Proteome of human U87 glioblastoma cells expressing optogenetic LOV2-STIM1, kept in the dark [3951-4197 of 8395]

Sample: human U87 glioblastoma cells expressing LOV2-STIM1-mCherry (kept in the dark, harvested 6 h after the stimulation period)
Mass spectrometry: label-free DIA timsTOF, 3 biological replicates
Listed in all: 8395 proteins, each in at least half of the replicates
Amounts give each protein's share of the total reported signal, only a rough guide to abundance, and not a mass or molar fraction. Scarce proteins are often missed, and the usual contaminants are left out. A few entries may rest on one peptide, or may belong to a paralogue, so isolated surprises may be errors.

| rank | symbol | name | amount (ppm) |
| --- | --- | --- | --- |
| 3951 | RGPD3 | RanBP2-like and GRIP domain-containing protein 3 | 35 |
| 3952 | RCE1 | CAAX prenyl protease 2 | 35 |
| 3953 | FAM120C | Constitutive coactivator of PPAR-gamma-like protein 2 | 35 |
| 3954 | PRIM1 | DNA primase small subunit | 35 |
| 3955 | COG6 | Conserved oligomeric Golgi complex subunit 6 | 35 |
| 3956 | TRIM2 | Tripartite motif-containing protein 2 | 35 |
| 3957 | MAP3K7 | Mitogen-activated protein kinase kinase kinase 7 | 35 |
| 3958 | AGPAT5 | 1-acyl-sn-glycerol-3-phosphate acyltransferase epsilon | 35 |
| 3959 | MAEA | E3 ubiquitin-protein transferase MAEA | 35 |
| 3960 | XYLT1 | Xylosyltransferase 1 | 35 |
| 3961 | LXN | Latexin | 35 |
| 3962 | ANKHD1 | Ankyrin repeat and KH domain-containing protein 1 | 35 |
| 3963 | SCO2 | Protein SCO2 homolog, mitochondrial | 35 |
| 3964 | NDC1 | Nucleoporin NDC1 | 35 |
| 3965 | C19orf47 | Uncharacterized protein C19orf47 | 35 |
| 3966 | BOD1L1 | Biorientation of chromosomes in cell division protein 1-like 1 | 35 |
| 3967 | DNER | Delta and Notch-like epidermal growth factor-related receptor | 35 |
| 3968 | TRMT6 | tRNA (adenine(58)-N(1))-methyltransferase non-catalytic subunit TRM6 | 35 |
| 3969 | NOL3 | Nucleolar protein 3 | 35 |
| 3970 | MPHOSPH8 | M-phase phosphoprotein 8 | 35 |
| 3971 | RUFY2 | RUN and FYVE domain-containing protein 2 | 35 |
| 3972 | SDHAF2 | Succinate dehydrogenase assembly factor 2, mitochondrial | 35 |
| 3973 | TP53RK | EKC/KEOPS complex subunit TP53RK | 35 |
| 3974 | GLYR1 | Cytokine-like nuclear factor N-PAC | 35 |
| 3975 | HEBP2 | Heme-binding protein 2 | 35 |
| 3976 | PIGG | GPI ethanolamine phosphate transferase 2, catalytic subunit | 35 |
| 3977 | PLXNB2 | Plexin-B2 | 35 |
| 3978 | DOCK2 | Dedicator of cytokinesis protein 2 | 35 |
| 3979 | SCPEP1 | Retinoid-inducible serine carboxypeptidase | 35 |
| 3980 | SPATS2 | Spermatogenesis-associated serine-rich protein 2 | 35 |
| 3981 | REXO4 | RNA exonuclease 4 | 35 |
| 3982 | HLA-B | HLA class I histocompatibility antigen, B alpha chain | 35 |
| 3983 | STOML1 | Stomatin-like protein 1 | 35 |
| 3984 | ENC1 | Ectoderm-neural cortex protein 1 | 35 |
| 3985 | STC2 | Stanniocalcin-2 | 35 |
| 3986 | VMA22 | Vacuolar ATPase assembly protein VMA22 | 35 |
| 3987 | FAM120B | Constitutive coactivator of peroxisome proliferator-activated receptor gamma | 35 |
| 3988 | KHDRBS3 | KH domain-containing, RNA-binding, signal transduction-associated protein 3 | 35 |
| 3989 | STRIP1 | Striatin-interacting protein 1 | 35 |
| 3990 | COMMD10 | COMM domain-containing protein 10 | 35 |
| 3991 | ARFGAP3 | ADP-ribosylation factor GTPase-activating protein 3 | 35 |
| 3992 | RWDD1 | RWD domain-containing protein 1 | 35 |
| 3993 | LIN7C | Protein lin-7 homolog C | 35 |
| 3994 | WDR70 | WD repeat-containing protein 70 | 34 |
| 3995 | GTSE1 | G2 and S phase-expressed protein 1 | 34 |
| 3996 | NBAS | NBAS subunit of NRZ tethering complex | 34 |
| 3997 | LRP8 | Low-density lipoprotein receptor-related protein 8 | 34 |
| 3998 | EPHA2 | Ephrin type-A receptor 2 | 34 |
| 3999 | C9orf78 | Splicing factor C9orf78 | 34 |
| 4000 | USE1 | Vesicle transport protein USE1 | 34 |
| 4001 | KDM3B | Lysine-specific demethylase 3B | 34 |
| 4002 | NCAPG2 | Condensin-2 complex subunit G2 | 34 |
| 4003 | UBQLN4 | Ubiquilin-4 | 34 |
| 4004 | PALLD | Palladin | 34 |
| 4005 | XPC | DNA repair protein complementing XP-C cells | 34 |
| 4006 | PIEZO1 | Piezo-type mechanosensitive ion channel component 1 | 34 |
| 4007 | EPG5 | Ectopic P granules protein 5 homolog | 34 |
| 4008 | GDE1 | Glycerophosphodiester phosphodiesterase 1 | 34 |
| 4009 | MON2 | Protein MON2 homolog | 34 |
| 4010 | FCF1 | rRNA-processing protein FCF1 homolog | 34 |
| 4011 | RANBP10 | Ran-binding protein 10 | 34 |
| 4012 | LENG8 | Leukocyte receptor cluster member 8 | 34 |
| 4013 | RWDD4 | RWD domain-containing protein 4 | 34 |
| 4014 | TTI2 | TELO2-interacting protein 2 | 34 |
| 4015 | DAAM2 | Disheveled-associated activator of morphogenesis 2 | 34 |
| 4016 | AEBP2 | Zinc finger protein AEBP2 | 34 |
| 4017 | DNAJC1 | DnaJ homolog subfamily C member 1 | 34 |
| 4018 | MED17 | Mediator of RNA polymerase II transcription subunit 17 | 34 |
| 4019 | KYAT3 | Kynurenine--oxoglutarate transaminase 3 | 34 |
| 4020 | SUN1 | SUN domain-containing protein 1 | 34 |
| 4021 | NUMBL | Numb-like protein | 34 |
| 4022 | LPIN2 | Phosphatidate phosphatase LPIN2 | 34 |
| 4023 | RUNX2 | Runt-related transcription factor 2 | 34 |
| 4024 | TENT4B | Terminal nucleotidyltransferase 4B | 34 |
| 4025 | TARBP2 | RISC-loading complex subunit TARBP2 | 34 |
| 4026 | CENPU | Centromere protein U | 34 |
| 4027 | UACA | Uveal autoantigen with coiled-coil domains and ankyrin repeats | 34 |
| 4028 | GPN1 | GPN-loop GTPase 1 | 34 |
| 4029 | EML1 | Echinoderm microtubule-associated protein-like 1 | 34 |
| 4030 | MICAL1 | [F-actin]-monooxygenase MICAL1 | 34 |
| 4031 | CAMKK1 | Calcium/calmodulin-dependent protein kinase kinase 1 | 34 |
| 4032 | BMI1 | Polycomb complex protein BMI-1 | 34 |
| 4033 | GGA1 | ADP-ribosylation factor-binding protein GGA1 | 34 |
| 4034 | FASTKD5 | FAST kinase domain-containing protein 5, mitochondrial | 34 |
| 4035 | ASXL2 | Putative Polycomb group protein ASXL2 | 34 |
| 4036 | MTERF4 | Transcription termination factor 4, mitochondrial | 34 |
| 4037 | ATP9A | Probable phospholipid-transporting ATPase IIA | 34 |
| 4038 | ARID1B | AT-rich interactive domain-containing protein 1B | 34 |
| 4039 | LRRC8C | Volume-regulated anion channel subunit LRRC8C | 34 |
| 4040 | YAP1 | Transcriptional coactivator YAP1 | 34 |
| 4041 | NCAM1 | Neural cell adhesion molecule 1 | 34 |
| 4042 | SUFU | Suppressor of fused homolog | 34 |
| 4043 | AKT2 | RAC-beta serine/threonine-protein kinase | 34 |
| 4044 | MIGA1 | Mitoguardin 1 | 34 |
| 4045 | TOE1 | Target of EGR1 protein 1 | 34 |
| 4046 | PTPMT1 | Phosphatidylglycerophosphatase and protein-tyrosine phosphatase 1 | 34 |
| 4047 | PTPRK | Receptor-type tyrosine-protein phosphatase kappa | 34 |
| 4048 | KIF27 | Kinesin-like protein KIF27 | 34 |
| 4049 | MT-ND4 | NADH-ubiquinone oxidoreductase chain 4 | 34 |
| 4050 | PKD2 | Polycystin-2 | 34 |
| 4051 | NHLRC3 | NHL repeat-containing protein 3 | 34 |
| 4052 | VIRMA | Protein virilizer homolog | 34 |
| 4053 | TMPPE | Transmembrane protein with metallophosphoesterase domain | 34 |
| 4054 | SLC1A4 | Neutral amino acid transporter A | 34 |
| 4055 | SDE2 | Splicing regulator SDE2 | 33 |
| 4056 | NCKIPSD | NCK-interacting protein with SH3 domain | 33 |
| 4057 | HEMK2 | Methyltransferase HEMK2 | 33 |
| 4058 | CAMK1 | Calcium/calmodulin-dependent protein kinase type 1 | 33 |
| 4059 | CHAMP1 | Chromosome alignment-maintaining phosphoprotein 1 | 33 |
| 4060 | ALAS1 | 5-aminolevulinate synthase, non-specific, mitochondrial | 33 |
| 4061 | CWC22 | Pre-mRNA-splicing factor CWC22 homolog | 33 |
| 4062 | FOXP1 | Forkhead box protein P1 | 33 |
| 4063 | LOXL3 | Lysyl oxidase homolog 3 | 33 |
| 4064 | IGFBP6 | Insulin-like growth factor-binding protein 6 | 33 |
| 4065 | DTD1 | D-aminoacyl-tRNA deacylase 1 | 33 |
| 4066 | BCKDHA | 2-oxoisovalerate dehydrogenase subunit alpha, mitochondrial | 33 |
| 4067 | OSGEPL1 | tRNA N6-adenosine threonylcarbamoyltransferase, mitochondrial | 33 |
| 4068 | TFIP11 | Tuftelin-interacting protein 11 | 33 |
| 4069 | ZW10 | Centromere/kinetochore protein zw10 homolog | 33 |
| 4070 | WDR41 | WD repeat-containing protein 41 | 33 |
| 4071 | KIRREL1 | Kin of IRRE-like protein 1 | 33 |
| 4072 | CLK3 | Dual specificity protein kinase CLK3 | 33 |
| 4073 | PCBD1 | Pterin-4-alpha-carbinolamine dehydratase | 33 |
| 4074 | MYL6B | Myosin light chain 6B | 33 |
| 4075 | SIRT2 | NAD-dependent protein deacetylase sirtuin-2 | 33 |
| 4076 | MMTAG2 | Multiple myeloma tumor-associated protein 2 | 33 |
| 4077 | BPHL | Serine hydrolase BPHL | 33 |
| 4078 | GINS2 | DNA replication complex GINS protein PSF2 | 33 |
| 4079 | FAM3A | Protein FAM3A | 33 |
| 4080 | MORC2 | ATPase MORC2 | 33 |
| 4081 | SAMHD1 | Deoxynucleoside triphosphate triphosphohydrolase SAMHD1 | 33 |
| 4082 | ACYP1 | Acylphosphatase-1 | 33 |
| 4083 | RABGGTB | Geranylgeranyl transferase type-2 subunit beta | 33 |
| 4084 | WIZ | Protein Wiz | 33 |
| 4085 | LIMK1 | LIM domain kinase 1 | 33 |
| 4086 | CIR1 | Corepressor interacting with RBPJ 1 | 33 |
| 4087 | FBXL20 | F-box/LRR-repeat protein 20 | 33 |
| 4088 | ZFYVE1 | Zinc finger FYVE domain-containing protein 1 | 33 |
| 4089 | TGFBR1 | TGF-beta receptor type-1 | 33 |
| 4090 | STX6 | Syntaxin-6 | 33 |
| 4091 | QTRT2 | Queuine tRNA-ribosyltransferase accessory subunit 2 | 33 |
| 4092 | MED14 | Mediator of RNA polymerase II transcription subunit 14 | 33 |
| 4093 | PGP | Glycerol-3-phosphate phosphatase | 33 |
| 4094 | ENOSF1 | Mitochondrial enolase superfamily member 1 | 33 |
| 4095 | SLC9A8 | Sodium/hydrogen exchanger 8 | 33 |
| 4096 | RNASEH2A | Ribonuclease H2 subunit A | 33 |
| 4097 | AASS | Alpha-aminoadipic semialdehyde synthase, mitochondrial | 33 |
| 4098 | ELL | RNA polymerase II elongation factor ELL | 33 |
| 4099 | MBLAC2 | Acyl-coenzyme A thioesterase MBLAC2 | 33 |
| 4100 | CLIC6 | Chloride intracellular channel protein 6 | 33 |
| 4101 | SDF2L1 | Stromal cell-derived factor 2-like protein 1 | 33 |
| 4102 | RILPL1 | RILP-like protein 1 | 33 |
| 4103 | VAMP5 | Vesicle-associated membrane protein 5 | 33 |
| 4104 | RB1 | Retinoblastoma-associated protein | 33 |
| 4105 | GPAM | Glycerol-3-phosphate acyltransferase 1, mitochondrial | 33 |
| 4106 | CHURC1 | Protein Churchill | 33 |
| 4107 | CAPN7 | Calpain-7 | 33 |
| 4108 | PRKD2 | Serine/threonine-protein kinase D2 | 33 |
| 4109 | PGM3 | Phosphoacetylglucosamine mutase | 33 |
| 4110 | PLXNA1 | Plexin-A1 | 33 |
| 4111 | PSMD10 | 26S proteasome non-ATPase regulatory subunit 10 | 33 |
| 4112 | UBE4A | Ubiquitin conjugation factor E4 A | 33 |
| 4113 | NR1I3 | Nuclear receptor subfamily 1 group I member 3 | 33 |
| 4114 | GATB | Glutamyl-tRNA(Gln) amidotransferase subunit B, mitochondrial | 33 |
| 4115 | SPAG5 | Sperm-associated antigen 5 | 33 |
| 4116 | ERRFI1 | ERBB receptor feedback inhibitor 1 | 33 |
| 4117 | RBM7 | RNA-binding protein 7 | 33 |
| 4118 | NR0B1 | Nuclear receptor subfamily 0 group B member 1 | 33 |
| 4119 | RANBP6 | Ran-binding protein 6 | 33 |
| 4120 | FBXL18 | F-box/LRR-repeat protein 18 | 33 |
| 4121 | SPOUT1 | 28S rRNA (uridine-N(3))-methyltransferase | 33 |
| 4122 | GCC2 | GRIP and coiled-coil domain-containing protein 2 | 33 |
| 4123 | CYFIP2 | Cytoplasmic FMR1-interacting protein 2 | 33 |
| 4124 | TERF2 | Telomeric repeat-binding factor 2 | 33 |
| 4125 | CHID1 | Chitinase domain-containing protein 1 | 33 |
| 4126 | DNAAF10 | Dynein axonemal assembly factor 10 | 33 |
| 4127 | YEATS2 | YEATS domain-containing protein 2 | 32 |
| 4128 | CSNK1G3 | Casein kinase I isoform gamma-3 | 32 |
| 4129 | DAPK3 | Death-associated protein kinase 3 | 32 |
| 4130 | PDZD11 | PDZ domain-containing protein 11 | 32 |
| 4131 | MBD1 | Methyl-CpG-binding domain protein 1 | 32 |
| 4132 | DCUN1D1 | DCN1-like protein 1 | 32 |
| 4133 | IMPDH1 | Inosine-5'-monophosphate dehydrogenase 1 | 32 |
| 4134 | PANK4 | 4'-phosphopantetheine phosphatase | 32 |
| 4135 | ENPP1 | Ectonucleotide pyrophosphatase/phosphodiesterase family member 1 | 32 |
| 4136 | TRABD | TraB domain-containing protein | 32 |
| 4137 | PTP4A2 | Protein tyrosine phosphatase type IVA 2 | 32 |
| 4138 | CEP43 | Centrosomal protein 43 | 32 |
| 4139 | BPGM | Bisphosphoglycerate mutase | 32 |
| 4140 | ERI3 | ERI1 exoribonuclease 3 | 32 |
| 4141 | CACNA2D1 | Voltage-dependent calcium channel subunit alpha-2/delta-1 | 32 |
| 4142 | EEFSEC | Selenocysteine-specific elongation factor | 32 |
| 4143 | HDGFL2 | Hepatoma-derived growth factor-related protein 2 | 32 |
| 4144 | RLN1 | Prorelaxin H1 | 32 |
| 4145 | SPDL1 | Protein Spindly | 32 |
| 4146 | ASAP1 | Arf-GAP with SH3 domain, ANK repeat and PH domain-containing protein 1 | 32 |
| 4147 | SAMD4B | Protein Smaug homolog 2 | 32 |
| 4148 | CPA4 | Carboxypeptidase A4 | 32 |
| 4149 | MRC2 | C-type mannose receptor 2 | 32 |
| 4150 | SPG7 | Mitochondrial inner membrane m-AAA protease component paraplegin | 32 |
| 4151 | OSBPL3 | Oxysterol-binding protein-related protein 3 | 32 |
| 4152 | RNF14 | E3 ubiquitin-protein ligase RNF14 | 32 |
| 4153 | ADGRG1 | Adhesion G-protein coupled receptor G1 | 32 |
| 4154 | MRPS10 | Small ribosomal subunit protein uS10m | 32 |
| 4155 | BCAR1 | Breast cancer anti-estrogen resistance protein 1 | 32 |
| 4156 | NUB1 | NEDD8 ultimate buster 1 | 32 |
| 4157 | SMIM12 | Small integral membrane protein 12 | 32 |
| 4158 | ADAM9 | Disintegrin and metalloproteinase domain-containing protein 9 | 32 |
| 4159 | TPST1 | Protein-tyrosine sulfotransferase 1 | 32 |
| 4160 | SELENON | Selenoprotein N | 32 |
| 4161 | CRYBG3 | Very large A-kinase anchor protein | 32 |
| 4162 | RAMAC | RNA guanine-N7 methyltransferase activating subunit | 32 |
| 4163 | CENPF | Centromere protein F | 32 |
| 4164 | GID8 | Glucose-induced degradation protein 8 homolog | 32 |
| 4165 | DCAF8 | DDB1- and CUL4-associated factor 8 | 32 |
| 4166 | FANCI | Fanconi anemia group I protein | 32 |
| 4167 | NOVA1 | RNA-binding protein Nova-1 | 32 |
| 4168 | ALKBH3 | Alpha-ketoglutarate-dependent dioxygenase alkB homolog 3 | 32 |
| 4169 | B3GALT6 | Beta-1,3-galactosyltransferase 6 | 32 |
| 4170 | NCK2 | Cytoplasmic protein NCK2 | 32 |
| 4171 | VMA12 | Vacuolar ATPase assembly protein VMA12 | 32 |
| 4172 | SHOC2 | Leucine-rich repeat protein SHOC-2 | 32 |
| 4173 | EML3 | Echinoderm microtubule-associated protein-like 3 | 32 |
| 4174 | PHLDA3 | Pleckstrin homology-like domain family A member 3 | 32 |
| 4175 | ATXN3 | Ataxin-3 | 32 |
| 4176 | NR2F2 | COUP transcription factor 2 | 32 |
| 4177 | RAD51 | DNA repair protein RAD51 homolog 1 | 32 |
| 4178 | TBC1D17 | TBC1 domain family member 17 | 32 |
| 4179 | STXBP6 | Syntaxin-binding protein 6 | 32 |
| 4180 | RBM15B | Putative RNA-binding protein 15B | 32 |
| 4181 | AKAP1 | A-kinase anchor protein 1, mitochondrial | 32 |
| 4182 | CIT | Citron Rho-interacting kinase | 32 |
| 4183 | MTG2 | Mitochondrial ribosome-associated GTPase 2 | 32 |
| 4184 | CLCN3 | H(+)/Cl(-) exchange transporter 3 | 32 |
| 4185 | ERI1 | 3'-5' exoribonuclease 1 | 32 |
| 4186 | INTS1 | Integrator complex subunit 1 | 32 |
| 4187 | SFXN4 | Sideroflexin-4 | 32 |
| 4188 | PCF11 | Pre-mRNA cleavage complex 2 protein Pcf11 | 32 |
| 4189 | PRKCD | Protein kinase C delta type | 31 |
| 4190 | PDSS2 | All trans-polyprenyl-diphosphate synthase PDSS2 | 31 |
| 4191 | EIF1AD | Probable RNA-binding protein EIF1AD | 31 |
| 4192 | DOK1 | Docking protein 1 | 31 |
| 4193 | TCF25 | Ribosome quality control complex subunit TCF25 | 31 |
| 4194 | ENDOD1 | Endonuclease domain-containing 1 protein | 31 |
| 4195 | NDUFB1 | NADH dehydrogenase [ubiquinone] 1 beta subcomplex subunit 1 | 31 |
| 4196 | SPAG1 | Sperm-associated antigen 1 | 31 |
| 4197 | FAM20B | Glycosaminoglycan xylosylkinase | 31 |